**Protein abundance in the rat hippocampus across control and chronic mild stress groups [1-208 of 3127]**

Adult rats were exposed to seven weeks of chronic unpredicted mild stress, a model of psychosocial stress, and sorted into depression-susceptible and stress-resistant animals by sucrose preference, forced swimming and open-field behaviour. Their hippocampi, together with those of unstressed controls, were analysed by isobaric-tag (iTRAQ) proteomics. This page ranks proteins by overall abundance with all groups combined.

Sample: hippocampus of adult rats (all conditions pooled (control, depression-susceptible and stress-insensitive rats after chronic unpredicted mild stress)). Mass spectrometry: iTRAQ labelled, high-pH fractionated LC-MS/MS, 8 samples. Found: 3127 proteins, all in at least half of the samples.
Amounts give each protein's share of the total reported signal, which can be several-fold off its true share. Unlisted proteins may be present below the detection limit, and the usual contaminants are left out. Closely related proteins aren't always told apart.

Rank	Gene name	Accession	Name	Amount (%)
1	Sptan1	P16086	Spectrin alpha chain, non-erythrocytic 1	0.97
2	Tuba1b	Q6P9V9	Tubulin alpha-1B chain	0.89
3	Tubb4b	Q6P9T8	Tubulin beta-4B chain	0.87
4	Atp1a2	P06686	Sodium/potassium-transporting ATPase subunit alpha-2	0.78
5	Sptbn1	G3V6S0	Spectrin beta chain	0.71
6	Actg1/Actb	P63259	Actin, cytoplasmic 2	0.62
7	Dync1h1	P38650	Cytoplasmic dynein 1 heavy chain 1	0.62
8	Cltc	P11442	Clathrin heavy chain 1	0.6
9	Hspa8	P63018	Heat shock cognate 71 kDa protein	0.52
10	Map2	P15146	Microtubule-associated protein 2	0.49
11	Pkm	P11980	Pyruvate kinase PKM	0.47
12	Atp1a3	P06687	Sodium/potassium-transporting ATPase subunit alpha-3	0.42
13	Dpysl2	P47942	Dihydropyrimidinase-related protein 2	0.42
14	Eno1	P04764	Alpha-enolase	0.4
15	Atp5f1b	P10719	ATP synthase F(1) complex catalytic subunit beta, mitochondrial	0.4
16	Plp1	P60203	Myelin proteolipid protein	0.39
17	Atp5f1a	P15999	ATP synthase F(1) complex subunit alpha, mitochondrial	0.38
18	Gapdh	P04797	Glyceraldehyde-3-phosphate dehydrogenase	0.38
19	Aco2	Q9ER34	Aconitate hydratase, mitochondrial	0.37
20	Stxbp1	P61765	Syntaxin-binding protein 1	0.37
21	Ckb	P07335	Creatine kinase B-type	0.36
22	Ywhae	P62260	14-3-3 protein epsilon	0.35
23	Hk1	P05708	Hexokinase-1	0.35
24	Dnm1	P21575	Dynamin-1	0.33
25	Cnp	P13233	2',3'-cyclic-nucleotide 3'-phosphodiesterase	0.33
26	Nsf	Q9QUL6	Vesicle-fusing ATPase	0.32
27	Gnao1	D4ABT0		0.32
28	Plec	P30427	Plectin	0.31
29	Sptbn2	Q9QWN8	Spectrin beta chain, non-erythrocytic 2	0.31
30	Syn1	P09951	Synapsin-1	0.31
31	Map1b	P15205	Microtubule-associated protein 1B	0.3
32	Map1a	P34926	Microtubule-associated protein 1A	0.29
33	Nefm	P12839	Neurofilament medium polypeptide	0.29
34	Mbp	P02688	Myelin basic protein	0.29
35	Pgk1	P16617	Phosphoglycerate kinase 1	0.29
36	Calm1	D4ABV5	Calmodulin	0.28
37	Hsp90ab1	P34058	Heat shock protein HSP 90-beta	0.27
38	Mdh2	P04636	Malate dehydrogenase, mitochondrial	0.26
39	Aldoa	P05065	Fructose-bisphosphate aldolase A	0.26
40	Eno2	P07323	Gamma-enolase	0.26
41	Atp6v1a	D4A133	V-type proton ATPase catalytic subunit A	0.26
42	Ndufs1	Q66HF1	NADH-ubiquinone oxidoreductase 75 kDa subunit, mitochondrial	0.26
43	Hspd1	P63039	60 kDa heat shock protein, mitochondrial	0.26
44	Ina	P23565	Alpha-internexin	0.25
45	Gfap	P47819	Glial fibrillary acidic protein	0.25
46	Vdac1	Q9Z2L0	Non-selective voltage-gated ion channel VDAC1	0.25
47	Cntn1	Q63198	Contactin-1	0.25
48	Gdi1	P50398	Rab GDP dissociation inhibitor alpha	0.25
49	Got2	P00507	Aspartate aminotransferase, mitochondrial	0.24
50	Crmp1	Q62950	Dihydropyrimidinase-related protein 1	0.23
51	Ank2	F1M9N9	Ankyrin 2	0.23
52	Ywhaz	P63102	14-3-3 protein zeta/delta	0.23
53	Hsp90aa1	P82995	Heat shock protein HSP 90-alpha	0.22
54	Pygm	P09812	Glycogen phosphorylase, muscle form	0.22
55	Nefl	P19527	Neurofilament light polypeptide	0.22
56	Aldoc	P09117	Fructose-bisphosphate aldolase C	0.22
57	Hspa12a	D3ZC55	Heat shock 70 kDa protein 12A	0.22
58	Gpi	Q6P6V0	Glucose-6-phosphate isomerase	0.22
59	Glud1	P10860	Glutamate dehydrogenase 1, mitochondrial	0.22
60	Abat	P50554	4-aminobutyrate aminotransferase, mitochondrial	0.22
61	Uba1	Q5U300	Ubiquitin-like modifier-activating enzyme 1	0.21
62	Ap2b1	P62944	AP-2 complex subunit beta	0.21
63	Got1	P13221	Aspartate aminotransferase, cytoplasmic	0.21
64	Ap2a2	Q66HM2	AP-2 complex subunit alpha	0.21
65	Hba1	P01946	Hemoglobin subunit alpha-1/2	0.21
66	Atp1a1	P06685	Sodium/potassium-transporting ATPase subunit alpha-1	0.21
67	Hspa4	O88600	Heat shock 70 kDa protein 4	0.21
68	Cfl1	P45592	Cofilin-1	0.2
69	Ncam1	A0A0G2K0M8	Neural cell adhesion molecule 1	0.2
70	Pygb	P53534	Glycogen phosphorylase, brain form	0.2
71	Ppia	P10111	Peptidyl-prolyl cis-trans isomerase A	0.2
72	Pdhb	P49432	Pyruvate dehydrogenase E1 component subunit beta, mitochondrial	0.19
73	Myh10	Q9JLT0	Myosin-10	0.19
74	Mdh1	O88989	Malate dehydrogenase, cytoplasmic	0.19
75	Alb	P02770	Albumin	0.19
76	Septin7	Q9WVC0	Septin-7	0.19
77	Snap25	P60881	Synaptosomal-associated protein 25	0.19
78	Sh3gl2	O35179	Endophilin-A1	0.19
79	Tubb2a	P85108	Tubulin beta-2A chain	0.19
80	Pebp1	P31044	Phosphatidylethanolamine-binding protein 1	0.18
81	Hspa9	P48721	Stress-70 protein, mitochondrial	0.18
82	Atp2b2	P11506	Plasma membrane calcium-transporting ATPase 2	0.18
83	Pfkp	P47860	ATP-dependent 6-phosphofructokinase, platelet type	0.18
84	Atp1b1	P07340	Sodium/potassium-transporting ATPase subunit beta-1	0.18
85	Camk2b	P08413	Calcium/calmodulin-dependent protein kinase type II subunit beta	0.18
86	Myo5a	A0A0G2K9X3	Unconventional myosin-Va	0.17
87	Tubb3	Q4QRB4	Tubulin beta-3 chain	0.17
88	Syt1	P21707	Synaptotagmin-1	0.17
89	Synj1	Q62910	Synaptojanin-1	0.17
90	Rps27a/Uba52/Ubb/…	P62982	Ubiquitin-ribosomal protein eS31 fusion protein	0.17
91	Ldhb	P42123	L-lactate dehydrogenase B chain	0.17
92	Slc25a4	Q05962	ADP/ATP translocase 1	0.17
93	Atp6v1b2	P62815	V-type proton ATPase subunit B, brain isoform	0.17
94	Atp2a2	P11507	Sarcoplasmic/endoplasmic reticulum calcium ATPase 2	0.17
95	Actn4	A0A0G2K5U9	Actinin alpha 4	0.17
96	Dmxl2	F1M3W5	Dmx-like 2	0.17
97	Hspa5	P06761	Endoplasmic reticulum chaperone BiP	0.16
98	Tpi1	P48500	Triosephosphate isomerase	0.16
99	Tnr	Q05546	Tenascin-R	0.16
100	Syn2	Q63537	Synapsin-2	0.16
101	Tubb5	P69897	Tubulin beta-5 chain	0.16
102	Stx1b	P61265	Syntaxin-1B	0.16
103	Fasn	P12785	Fatty acid synthase	0.16
104	Immt	Q3KR86	MICOS complex subunit Mic60	0.16
105	Epb41l3	A0A0G2K1Q9	Erythrocyte membrane protein band 4.1-like 3	0.15
106	Vcp	P46462	Transitional endoplasmic reticulum ATPase	0.15
107	Gda	Q9WTT6	Guanine deaminase	0.15
108	Sucla2	F1LM47	Succinate--CoA ligase [ADP-forming] subunit beta, mitochondrial	0.15
109	Ap2a1	D3ZUY8	AP-2 complex subunit alpha	0.15
110	Atp6v0a1	P25286	V-type proton ATPase 116 kDa subunit a 1	0.15
111	Pfkm	P47858	ATP-dependent 6-phosphofructokinase, muscle type	0.15
112	Pgam1	P25113	Phosphoglycerate mutase 1	0.15
113	Uqcrc2	P32551	Cytochrome b-c1 complex subunit 2, mitochondrial	0.15
114	Bsn	O88778	Protein bassoon	0.15
115	Rap1gds1	A0A0G2K1D2	Rap1 GTPase-GDP dissociation stimulator 1	0.15
116	Stip1	O35814	Stress-induced-phosphoprotein 1	0.15
117	Glul	P09606	Glutamine synthetase	0.14
118	Vsnl1	P62762	Visinin-like protein 1	0.14
119	Opa1	Q2TA68	Dynamin-like GTPase OPA1, mitochondrial	0.14
120	Cadps	Q62717	Calcium-dependent secretion activator 1	0.14
121	Ap3b2	D4AE00		0.14
122	Plcb1	P10687	1-phosphatidylinositol 4,5-bisphosphate phosphodiesterase beta-1	0.14
123	Macf1	A0A0G2JWA8	Actin cross-linking family 7	0.14
124	Lrpprc	Q5SGE0	Leucine-rich PPR motif-containing protein, mitochondrial	0.14
125	Acly	P16638	ATP-citrate synthase	0.14
126	Cs	Q8VHF5	Citrate synthase, mitochondrial	0.14
127	Ndufv1	Q5XIH3	NADH dehydrogenase [ubiquinone] flavoprotein 1, mitochondrial	0.14
128	Cct3	Q6P502	T-complex protein 1 subunit gamma	0.14
129	Dnm1l	O35303	Dynamin-1-like protein	0.14
130	Actc1/Acta1	P68035	Actin, alpha cardiac muscle 1	0.14
131	Npepps	F1M9V7	Aminopeptidase	0.14
132	P11517	P11517	Hemoglobin subunit beta-2	0.13
133	Dlat	P08461	Dihydrolipoyllysine-residue acetyltransferase component of pyruvate dehydrogenase complex, mitochondrial	0.13
134	Cct2	Q5XIM9	T-complex protein 1 subunit beta	0.13
135	Hsp90b1	Q66HD0	Endoplasmin	0.13
136	Map6	Q63560	Microtubule-associated protein 6	0.13
137	Slc25a3	P16036	Solute carrier family 25 member 3	0.13
138	Vdac3	Q9R1Z0	Non-selective voltage-gated ion channel VDAC3	0.13
139	Slc25a12	F1LX07	Electrogenic aspartate/glutamate antiporter SLC25A12, mitochondrial	0.13
140	Camk2a	P11275	Calcium/calmodulin-dependent protein kinase type II subunit alpha	0.13
141	Ppp2r1a	Q5XI34	Protein phosphatase 2 scaffold subunit A alpha	0.13
142	Idh3B	Q68FX0	Isocitrate dehydrogenase [NAD] subunit beta, mitochondrial	0.13
143	Atp8a1	F1LUT4	Phospholipid-transporting ATPase	0.13
144	Park7	O88767	Parkinson disease protein 7 homolog	0.13
145	Vim	P31000	Vimentin	0.13
146	Epb41l1	Q9WTP0	Band 4.1-like protein 1	0.12
147	Eef2	P05197	Elongation factor 2	0.12
148	Slc1a2	P31596	Excitatory amino acid transporter 2	0.12
149	Ppp3ca	P63329	Protein phosphatase 3 catalytic subunit alpha	0.12
150	Aldh6a1	Q02253	Methylmalonate-semialdehyde/malonate-semialdehyde dehydrogenase [acylating], mitochondrial	0.12
151	Hspa4l	B4F772	Heat shock 70 kDa protein 4L	0.12
152	Gstm7	P08009	Glutathione S-transferase Mu 7	0.12
153	Atp5pd	P31399	ATP synthase peripheral stalk subunit d, mitochondrial	0.12
154	Ckmt1	P25809	Creatine kinase U-type, mitochondrial	0.12
155	Tkt	P50137	Transketolase	0.12
156	Ahcyl1	B5DFN2	S-adenosylhomocysteine hydrolase-like protein 1	0.12
157	Pacsin1	Q9Z0W5	Protein kinase C and casein kinase substrate in neurons protein 1	0.12
158	Tppp	D3ZQL7	Tubulin polymerization-promoting protein	0.12
159	Cand1	P97536	Cullin-associated NEDD8-dissociated protein 1	0.12
160	Bin1	O08839	Myc box-dependent-interacting protein 1	0.12
161	Pdia3	P11598	Protein disulfide-isomerase A3	0.12
162	Aars1	P50475	Alanine--tRNA ligase, cytoplasmic	0.12
163	Rab3a	P63012	Ras-related protein Rab-3A	0.12
164	Prdx5	Q9R063	Peroxiredoxin-5, mitochondrial	0.12
165	Ap2m1	P84092	AP-2 complex subunit mu	0.12
166	Gls	P13264	Glutaminase kidney isoform, mitochondrial	0.12
167	Sdha	Q920L2	Succinate dehydrogenase [ubiquinone] flavoprotein subunit, mitochondrial	0.12
168	Sod2	P07895	Superoxide dismutase [Mn], mitochondrial	0.12
169	Dctn1	P28023	Dynactin subunit 1	0.12
170	Dpysl4	Q62951	Dihydropyrimidinase-related protein 4	0.11
171	Atp6v1c1	Q5FVI6	V-type proton ATPase subunit C 1	0.11
172	Septin6	B5DFG5	Septin	0.11
173	Rtn1	Q64548	Reticulon-1	0.11
174	Pdha1	P26284	Pyruvate dehydrogenase E1 component subunit alpha, somatic form, mitochondrial	0.11
175	Dlg4	P31016	Disks large homolog 4	0.11
176	Tomm70	Q75Q39	Mitochondrial import receptor subunit TOM70	0.11
177	Ncdn	O35095	Neurochondrin	0.11
178	Asrgl1	Q8VI04	Isoaspartyl peptidase/L-asparaginase	0.11
179	Nefh	P16884	Neurofilament heavy polypeptide	0.11
180	Idh3a	Q99NA5	Isocitrate dehydrogenase [NAD] subunit alpha, mitochondrial	0.11
181	Cct5	Q68FQ0	T-complex protein 1 subunit epsilon	0.11
182	Aak1	P0C1X8	AP2-associated protein kinase 1	0.11
183	Mapk1	P63086	Mitogen-activated protein kinase 1	0.11
184	Hsph1	Q66HA8	Heat shock protein 105 kDa	0.11
185	Oxr1	Q4V8B0	Oxidation resistance protein 1	0.11
186	Cct8	D4ACB8	T-complex protein 1 subunit theta	0.11
187	Atp2b1	P11505	Plasma membrane calcium-transporting ATPase 1	0.11
188	Nfasc	D3ZW56	Neurofascin	0.11
189	Gnb1	P54311	Guanine nucleotide-binding protein G(I)/G(S)/G(T) subunit beta-1	0.11
190	Snap91	Q05140	Clathrin coat assembly protein AP180	0.11
191	Slc12a5	Q63633	Solute carrier family 12 member 5	0.11
192	Ncam2	F1M8G9	Neural cell adhesion molecule 2	0.1
193	Anxa6	P48037	Annexin A6	0.1
194	Gria2	F1LNE4	Glutamate receptor	0.1
195	Qdpr	P11348	Dihydropteridine reductase	0.1
196	Hadha	Q64428	Trifunctional enzyme subunit alpha, mitochondrial	0.1
197	Tagln3	P37805	Transgelin-3	0.1
198	Uchl1	Q00981	Ubiquitin carboxyl-terminal hydrolase isozyme L1	0.1
199	H4c2	P62804	Histone H4	0.1
200	Canx	P35565	Calnexin	0.1
201	Ywhab	P35213	14-3-3 protein beta/alpha	0.1
202	Nme2	P19804	Nucleoside diphosphate kinase B	0.1
203	Vdac2	P81155	Non-selective voltage-gated ion channel VDAC2	0.1
204	Arhgdia	Q5XI73	Rho GDP-dissociation inhibitor 1	0.1
205	Ldha	P04642	L-lactate dehydrogenase A chain	0.1
206	Phb2	Q5XIH7	Prohibitin-2	0.1
207	Pc	P52873	Pyruvate carboxylase, mitochondrial	0.099
208	Tcp1	P28480	T-complex protein 1 subunit alpha	0.099

Cytoskeletal proteins lead the list, namely non-erythrocytic spectrins, tubulins and actin, together with the astrocytic sodium pump isoform Atp1a2. The neuronal isoform Atp1a3 and presynaptic machinery such as Stxbp1, dynamin-1, Nsf and synapsin-1 also rank high. Myelin proteins (Plp1, Mbp, Cnp), neurofilaments and Gfap also rank highly, so the list reflects a mix of neurons, astrocytes and oligodendrocytes, as expected for whole hippocampal tissue.